**Saccharomyces cerevisiae Putative protease AXL1 (AXL1)**

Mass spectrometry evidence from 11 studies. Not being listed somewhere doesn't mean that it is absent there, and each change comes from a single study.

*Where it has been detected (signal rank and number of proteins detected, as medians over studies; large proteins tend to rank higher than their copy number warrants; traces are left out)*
* cultured cells: rank 2300 of 3800 (8 studies, middle half 1900 to 2500)

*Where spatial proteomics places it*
* cytosol (UniProt gives bud neck): yeast cells

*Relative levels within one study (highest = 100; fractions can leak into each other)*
* fractions of cultured cells: ER membranes, Rtn1 immunoisolation 100, carbonate-washed membranes 68, crude membranes 34, whole 17

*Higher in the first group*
* desiccated and rehydrated soluble fraction vs total lysate [clarified lysate of Saccharomyces cerevisiae BY4742 cells from log-phase culture]: 1.5× (n=3)
* 2 ug/ml tunicamycin (3 h) vs untreated [whole-cell homogenate of Saccharomyces cerevisiae (strain SSY122) cells grown in SCD medium]: quantified only in tunicamycin (n=3)

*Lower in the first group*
* 37 °C vs 23 °C in wild type [mitochondria isolated from Saccharomyces cerevisiae YPH499 cells]: 2.9× (n=4)